**Primary metabolites in shoots of wild-type Arabidopsis thaliana (Col-0) seedlings grown on agar plates**

Wild-type Col-0 Arabidopsis seedlings were grown for 17 days on vertical MS agar plates with 0.1% sucrose, under continuous light at 24 °C, after four days of cold stratification. The aerial parts were harvested and frozen in liquid nitrogen. Small polar and semi-polar metabolites were then profiled by gas chromatography–time-of-flight mass spectrometry after chemical derivatization. These wild-type plants serve as the reference in a survey of single-gene insertion mutants.

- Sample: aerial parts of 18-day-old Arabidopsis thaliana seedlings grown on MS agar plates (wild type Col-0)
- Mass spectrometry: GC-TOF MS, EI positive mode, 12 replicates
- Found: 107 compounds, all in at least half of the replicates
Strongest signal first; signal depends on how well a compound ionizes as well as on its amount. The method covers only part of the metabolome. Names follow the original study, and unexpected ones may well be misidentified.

1. Glutamine
2. Pyroglutamic acid
3. Serine
4. Phosphoric acid
5. Fumaric acid
6. Aspartic acid
7. Proline
8. Glucose
9. Glycine
10. Oxalic acid
11. Asparagine
12. Alanine
13. myo-Inositol
14. Glutamic acid
15. Threonine
16. Galactinol
17. Putrescine
18. Galactose
19. Fructose
20. Sucrose
21. Isogalactinol
22. Arginine or Ornithine
23. Succinic acid
24. Malic acid
25. Glycerol 3-phosphate
26. Ornithine
27. Maleic acid
28. Threonic acid
29. Glucose 1-phosphate
30. Glyceric acid
31. Valine
32. Shikimic acid
33. Stearic acid
34. N-Acetylmannosamine
35. Sinapic acid
36. Phytol
37. Raffinose
38. Erythrono-1,4-lactone
39. Isofucosterol
40. N-Acetylhexosamine
41. Lauric acid
42. Glucose 6-phosphate
43. Glycerol
44. Citric acid
45. Isoleucine
46. 2-Deoxyerythritol
47. Citrulline
48. Phenylalanine
49. Ribonic acid
50. Lysine
51. Palmitic acid
52. Trehalose
53. Leucine
54. beta-Alanine
55. Lyxitol
56. Phosphoethanolamine
57. Pelargonic acid
58. Homoglutamine
59. Xylitol
60. Xylose
61. Tyrosine
62. Inositol 4-phosphate
63. 5-Hydroxynorvaline
64. Methionine sulfoxide
65. Tryptophan
66. Homoserine
67. Levanbiose
68. Erythritol
69. AMP
70. Levoglucosan
71. Glucoheptulose
72. Mannonic acid
73. 4-Hydroxyphenyl-2-ethylglucopyranoside
74. Agmatine
75. Ribitol
76. Glycolic acid
77. cis-Sinapic acid
78. Urea
79. Tocopherol
80. 3,6-Anhydrogalactose
81. Linolenic acid
82. Maltose
83. Glycerol 2-phosphate
84. 1,2-Anhydro-myo-inositol
85. Galactose 6-phosphate
86. Xylonic acid
87. Threitol
88. Arabinose
89. 2-Hydroxyglutaric acid
90. 5'-Methylthioadenosine
91. Erythronic acid
92. Allantoin
93. Ascorbic acid
94. Myristic acid
95. Cholesterol
96. MG 16:0
97. Dehydroascorbic acid
98. Arachidic acid
99. Idonic acid
100. Adenosine
101. Linoleic acid
102. Sophorose
103. 2-Ketoisocaproic acid
104. Oleic acid
105. MG 18:0
106. Guanosine
107. Glucuronic acid

Amino acids dominate the top of the list, led by glutamine, serine, aspartate and proline, and fumaric acid ranks unusually high, consistent with Arabidopsis leaves storing fumarate as a major carbon reserve. Pyroglutamic acid forms partly from glutamine and glutamate during derivatization, so its prominence probably overstates its level in the tissue.